Title: Proteome of IPH human lobular breast carcinoma xenografts grown intraductally in mouse mammary glands, vehicle-fed hosts (rows 1–344 of 8268)

Cells of the IPH model, a human invasive lobular breast carcinoma with E-cadherin loss, were grown as tumours inside the milk ducts of mice and analysed whole on control chow. The tissue mixes human tumour cells with mouse mammary fat, stroma and blood, and proteins are assigned to human or mouse where peptides allow.

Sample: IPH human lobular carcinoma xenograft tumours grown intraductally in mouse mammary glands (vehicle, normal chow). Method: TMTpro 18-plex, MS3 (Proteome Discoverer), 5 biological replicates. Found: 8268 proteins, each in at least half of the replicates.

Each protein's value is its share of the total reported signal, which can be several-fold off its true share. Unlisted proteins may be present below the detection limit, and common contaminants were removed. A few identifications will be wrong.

KRT7: 0.22%; PDIA3: 0.22%; HSPE1: 0.21%; RRBP1: 0.21%; KRT18: 0.21%; HSPA1B: 0.2%; P4HB: 0.2%; GSTK1: 0.2%; FASN: 0.19%; KRT19: 0.19%; ACTB: 0.19%; GOLGB1: 0.19%; GAPDH: 0.18%; ENO1: 0.18%; PFN1: 0.17%; MARCKS: 0.17%; PIGR: 0.17%; PRKDC: 0.16%; KRT8: 0.16%; RNF213: 0.16%; KTN1: 0.16%.
Hba from Mus musculus: 0.16%; EPRS1: 0.16%; COPA: 0.15%; LRPPRC: 0.15%; PDXDC1: 0.15%; PRDX5: 0.15%; CTSD: 0.15%; MX1: 0.15%; Marcks from Mus musculus: 0.14%; PRDX1: 0.14%; CKAP4: 0.14%; HSPB1: 0.14%; Fabp4 from Mus musculus: 0.14%; GPI: 0.14%; PLEC: 0.13%; H2BC12: 0.13%; ABCB1: 0.13%; LGALS3BP: 0.13%; HYOU1: 0.13%; AHCY: 0.13%; HSPD1: 0.13%.
PGK1: 0.13%; MYH9: 0.13%; ECH1: 0.12%; APOD: 0.12%; CLU: 0.12%; USP14: 0.12%; LAP3: 0.12%; F13a1 from Mus musculus: 0.12%; CNDP2: 0.12%; XRCC6: 0.11%; PRKCSH: 0.11%; Postn from Mus musculus: 0.11%; S100A6: 0.11%; MDH2: 0.11%; AIFM1: 0.11%; Plin4 from Mus musculus: 0.11%; Myh9 from Mus musculus: 0.11%; SF3B1: 0.11%; Col14a1 from Mus musculus: 0.11%; STIP1: 0.11%; MUCL1: 0.11%.
H4C1: 0.11%; CANX: 0.1%; Lum from Mus musculus: 0.1%; PDIA4: 0.1%; SNCG: 0.1%; MIA3: 0.1%; YWHAE: 0.1%; Basp1 from Mus musculus: 0.1%; RAB14: 0.1%; DHRS2: 0.1%; ARCN1: 0.1%; PARK7: 0.1%; PEBP1: 0.1%; Tf from Mus musculus: 0.1%; GGCT: 0.1%; Cp from Mus musculus: 0.1%; ARFGEF3: 0.099%; HSD17B10: 0.099%; APMAP: 0.097%; HSPA4: 0.096%; BASP1: 0.096%.
HMGCS1: 0.095%; EEA1: 0.095%; FLNA: 0.095%; MTDH: 0.095%; RAB7A: 0.094%; FBP1: 0.093%; Pzp from Mus musculus: 0.093%; Rpl7a from Mus musculus: 0.093%; Bgn from Mus musculus: 0.092%; ATIC: 0.092%; ADAR: 0.091%; NUCB2: 0.09%; PABPC1: 0.089%; ACSL3: 0.088%; IARS1: 0.088%; SELENBP1: 0.087%; SEC22B: 0.087%; UBAP2L: 0.087%; RPL12: 0.087%; S100A9: 0.086%; Ctsd from Mus musculus: 0.086%.
Dcn from Mus musculus: 0.086%; HSD17B4: 0.085%; H1-0: 0.085%; Apoa1 from Mus musculus: 0.085%; TRIP11: 0.084%; ARPC2: 0.084%; Mrc1 from Mus musculus: 0.084%; LETM1: 0.084%; ASAH1: 0.083%; MYO6: 0.083%; MAOB: 0.082%; NSFL1C: 0.082%; Rrbp1 from Mus musculus: 0.081%; TYMP: 0.081%; PRPF8: 0.081%; ARHGDIB: 0.08%; ACBD3: 0.08%; PLIN3: 0.08%; Arf2 from Mus musculus: 0.08%; RALY: 0.08%; Usp7 from Mus musculus: 0.08%.
ECM1: 0.08%; SRP72: 0.08%; ACADVL: 0.079%; ARF5: 0.079%; Pdia3 from Mus musculus: 0.078%; DSP: 0.078%; GOLM1: 0.078%; TPI1: 0.078%; Dhx15 from Mus musculus: 0.078%; AZGP1: 0.078%; Hbb-b1 from Mus musculus: 0.078%; LIG3: 0.078%; LONP1: 0.078%; FKBP4: 0.077%; Lgals1 from Mus musculus: 0.077%; SF3B3: 0.077%; SSBP1: 0.077%; GORASP2: 0.076%; ETFA: 0.076%; TMEM165: 0.076%; YWHAG: 0.075%.
IARS2: 0.075%; CLIC1: 0.075%; EEF1D: 0.075%; COX4I1: 0.074%; CNOT1: 0.074%; GART: 0.074%; PKM: 0.074%; SSB: 0.074%; Pfn1 from Mus musculus: 0.074%; TCOF1: 0.074%; C3 from Mus musculus: 0.074%; DTX3L: 0.074%; ETF1: 0.074%; Ca3 from Mus musculus: 0.073%; HADHA: 0.073%; CAND1: 0.073%; PPIA: 0.073%; SF3B2: 0.073%; Rab18 from Mus musculus: 0.073%; Srp54 from Mus musculus: 0.073%; STAT1: 0.072%.
PDIA6: 0.072%; Akap12 from Mus musculus: 0.072%; PRMT1: 0.072%; RPSA: 0.072%; RPN2: 0.072%; AHNAK: 0.072%; CLIP1: 0.072%; Fasn from Mus musculus: 0.072%; PSMC2: 0.072%; Plec from Mus musculus: 0.072%; CD47: 0.07%; CAP1: 0.07%; TJP2: 0.07%; UFL1: 0.07%; DECR1: 0.07%; LRRFIP1: 0.069%; RPS10: 0.069%; GOLGA4: 0.069%; Tagln from Mus musculus: 0.069%; HSP90B1: 0.069%; PSMB4: 0.069%.
HNRNPK: 0.068%; IQGAP1: 0.068%; PUF60: 0.068%; HDGF: 0.068%; Alb from Mus musculus: 0.068%; DYNC1H1: 0.067%; UBA1: 0.067%; PGAM1: 0.067%; AP3B1: 0.067%; PAPSS2: 0.067%; ETFB: 0.067%; CAPS: 0.067%; NUMA1: 0.067%; HNRNPC: 0.067%; SLC12A2: 0.066%; HNRNPR: 0.066%; GANAB: 0.066%; Ahsg from Mus musculus: 0.066%; CAT: 0.066%; EEF1B2: 0.066%; MAP4: 0.066%.
OAS2: 0.065%; GTF2I: 0.065%; ILF2: 0.065%; RPL23A: 0.064%; UQCRC2: 0.064%; VCP: 0.064%; CMAS: 0.064%; CCT5: 0.064%; Serpina3k from Mus musculus: 0.064%; CALU: 0.063%; CDK5RAP3: 0.063%; Gapdh from Mus musculus: 0.063%; Map4 from Mus musculus: 0.063%; HMGN1: 0.063%; FLOT2: 0.063%; RPL10A: 0.063%; PTMA: 0.063%; KPNB1: 0.063%; DHX9: 0.063%; TES: 0.062%; NAPG: 0.062%.
MVP: 0.062%; PSAP: 0.062%; PRDX6: 0.062%; PADI2: 0.062%; SPTAN1: 0.062%; GCN1: 0.062%; NUCB1: 0.062%; PNPT1: 0.062%; USO1: 0.061%; Smc3 from Mus musculus: 0.061%; EEF2: 0.061%; YWHAZ: 0.061%; SLC25A13: 0.061%; CAST: 0.061%; NMI: 0.061%; SQLE: 0.061%; CUL4B: 0.06%; Apoa4 from Mus musculus: 0.06%; GOLGA3: 0.06%; Arhgdib from Mus musculus: 0.06%; Flna from Mus musculus: 0.06%.
RAB2A: 0.06%; ACY1: 0.06%; PCBP1: 0.06%; MAVS: 0.06%; GSTM3: 0.059%; IDH2: 0.059%; LIMA1: 0.059%; YBX1: 0.059%; XRCC5: 0.059%; Epb41l2 from Mus musculus: 0.059%; PDS5A: 0.059%; AKR1A1: 0.059%; PPA2: 0.058%; CYB5A: 0.058%; CALM3: 0.058%; Lrp1 from Mus musculus: 0.058%; TGOLN2: 0.058%; EPPK1: 0.058%; CS: 0.058%; Myh11 from Mus musculus: 0.058%; RAB3GAP2: 0.058%.
ZYX: 0.058%; PSMC5: 0.058%; Kng1 from Mus musculus: 0.057%; Aldh2 from Mus musculus: 0.057%; PCYOX1: 0.057%; ARFIP1: 0.057%; KYNU: 0.057%; RPS12: 0.056%; HMGN2: 0.056%; BCAS1: 0.056%; CRABP2: 0.056%; RAN: 0.056%; TFG: 0.056%; MYH14: 0.056%; CAPG: 0.056%; RPN1: 0.056%; Acsl1 from Mus musculus: 0.055%; MYOF: 0.055%; Cd163 from Mus musculus: 0.055%; TPR: 0.055%; Psma3 from Mus musculus: 0.055%.
LGALS1: 0.055%; GSN: 0.055%; IQGAP2: 0.055%; ACTR2: 0.055%; AGL: 0.055%; EIF4A1: 0.055%; FLNB: 0.055%; Xdh from Mus musculus: 0.054%; Gpd1 from Mus musculus: 0.054%; CDC42: 0.054%; IMMT: 0.054%; IFIT3: 0.054%; RACK1: 0.053%; SPAG9: 0.053%; RARS1: 0.053%; Aoc3 from Mus musculus: 0.053%; TKFC: 0.053%; SND1: 0.053%; PGLS: 0.053%; GRHPR: 0.053%; Prdx5 from Mus musculus: 0.053%.
PPP2R1A: 0.053%; RAB1A: 0.053%; RPS19: 0.053%; HNRNPF: 0.053%; NCL: 0.052%; SKP1: 0.052%; Ces1d from Mus musculus: 0.052%; CHMP4B: 0.052%; BANF1: 0.052%; Cyrib from Mus musculus: 0.052%; HTT: 0.052%; Serpinb6 from Mus musculus: 0.052%; GFPT1: 0.052%; EZR: 0.052%; IGF2R: 0.052%; Iqgap1 from Mus musculus: 0.052%; MAPRE1: 0.052%; GCC2: 0.052%; RANBP3: 0.052%; DDX23: 0.052%; SPTBN1: 0.051%.
PRDX3: 0.051%; SH3BGRL: 0.051%; HLA-DRA: 0.051%; PSME1: 0.051%; MTOR: 0.051%; FAM162A: 0.051%; GFUS: 0.051%; RPS4X: 0.051%.

The luminal epithelial keratins KRT7, KRT8, KRT18 and KRT19 are among the most abundant proteins, together with the polymeric immunoglobulin receptor and the drug efflux pump ABCB1. Mouse hemoglobin, adipocyte fatty acid-binding protein and coagulation factor XIII come from the host gland and its blood.